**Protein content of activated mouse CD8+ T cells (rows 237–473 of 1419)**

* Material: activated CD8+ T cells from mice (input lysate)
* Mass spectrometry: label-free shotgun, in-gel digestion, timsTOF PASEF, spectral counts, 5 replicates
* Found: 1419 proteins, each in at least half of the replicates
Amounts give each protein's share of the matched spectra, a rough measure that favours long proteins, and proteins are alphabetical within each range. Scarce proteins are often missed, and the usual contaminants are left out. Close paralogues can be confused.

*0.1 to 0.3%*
* Capg
* Dars1
* Eif3d
* Hdlbp
* Hmgb2
* Hnrnpa2b1
* Ide
* Msh2
* Nap1l1
* Nasp
* Rpl12
* Rpl27a
* Slc25a3
* Slc3a2
* Smc2
* Tfrc

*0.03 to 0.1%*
* Aacs
* Abcf1
* Abcf2
* Acat1
* Actn1
* Adsl
* Adss2
* Ak2
* Aldh18a1
* Aldh9a1
* Aldoc
* Anxa7
* Api5
* Arcn1
* Arhgdib
* Arhgef2
* Arpc4
* Atad3a
* Atp2a2
* Atxn2l
* Blmh
* Bsg
* Cacybp
* Calr
* Cand1
* Cap1
* Caprin1
* Capzb
* Cars1
* Casp8
* Ccdc47
* Cdc37
* Cdc42
* Copb1
* Copg1
* Cpsf6
* Csde1
* Cse1l
* Csk
* Ctps1
* Cyrib
* Dbnl
* Ddost
* Ddx21
* Ddx46
* Dlst
* Dnm2
* Drg1
* Eef1b
* Eftud2
* Ehd1
* Ehd4
* Eif2s2
* Eif2s3x
* Eif3b
* Eif3e
* Eif3f
* Eif3g
* Eif4b
* Etf1
* Etfb
* Far1
* Farsa
* Fdps
* Fdxr
* Gbp2
* Gnai2
* Got1
* Grk2
* Gstp1
* H1-4
* H1-5
* H2-D1
* H2-K1
* H2ac4/H2ac6/H2ac7/…
* Hadha
* Hcls1
* Hmgb1
* Hmgcs1
* Hnrnpa1
* Hnrnpa3
* Hnrnpc
* Hnrnpl
* Hsd17b12
* Hspe1
* Hyou1
* Iars1
* Impa1
* Khdrbs1
* Kif11
* Kif5b
* Kpna2
* Lap3
* Larp1
* Lck
* Lcp2
* Lta4h
* Luc7l2
* Map4
* Mapre1
* Mcm5
* Mdh1
* Me2
* Mif
* Myg1
* Naca
* Nampt
* Nap1l4
* Nars1
* Ndufs1
* Nfkb2
* Nherf1
* Npepps
* Nudc
* Nup93
* Ogdh
* Oxct1
* Parp1
* Pcbp2
* Pdia4
* Pds5a
* Pfas
* Pitrm1
* Pold1
* Ppid
* Ppm1g
* Prdx2
* Prep
* Prkcsh
* Prpf31
* Psma1
* Psma2
* Psma3
* Psma5
* Psma7
* Psmb8
* Psmc5
* Psmd1
* Psmd11
* Psmd12
* Psmd2
* Psmd3
* Psme1
* Psme2
* Psme3
* Psph
* Puf60
* Qars1
* Ran
* Ranbp1
* Rangap1
* Rbm39
* Rcc2
* Rhoa
* Rpl15
* Rpl18a
* Rpl21
* Rpl22
* Rpl23
* Rpl23a
* Rpl26
* Rpl27
* Rpl31
* Rpl34
* Rpl38
* Rpl5
* Rpl9
* Rps10
* Rps13
* Rps15a
* Rps19
* Rps25
* Rps26
* Rps5
* Rrm1
* Rsl1d1
* Rtcb
* Sae1
* Samhd1
* Scfd1
* Septin1
* Septin11
* Septin2
* Sf3a1
* Sfpq
* Shmt1
* Slc25a12
* Smc3
* Snrnp70
* Srm
* Srp68
* Srrt
* Srsf5
* St13
* Stk26
* Tap1
* Tapbp
* Tardbp
* Tars1
* Tcea1
* Tes
* Themis
* Tln1
* Tnpo1
* Top1
* Tpr
* Tpt1
* Txnrd1
* Uba2
* Uggt1
* Umps
* Uqcrc1
* Usp14
* Usp5
* Vasp
* Vdac1
* Vdac2
* Wars1
* Wdr1
* Xpo1
* Ywhae